**Schizosaccharomyces pombe vps29 – Vacuolar protein sorting-associated protein 29**

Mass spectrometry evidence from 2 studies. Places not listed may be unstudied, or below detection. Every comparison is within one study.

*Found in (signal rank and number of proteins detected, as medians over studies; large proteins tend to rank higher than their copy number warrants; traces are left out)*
* cultured cells	rank 2300 of 3600 (1 study)

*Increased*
* phosphate-free medium for 12 h vs before starvation [Schizosaccharomyces pombe whole-cell lysates]: 2.9x
* phosphate-free medium for 24 h vs before starvation [Schizosaccharomyces pombe whole-cell lysates]: 4.4x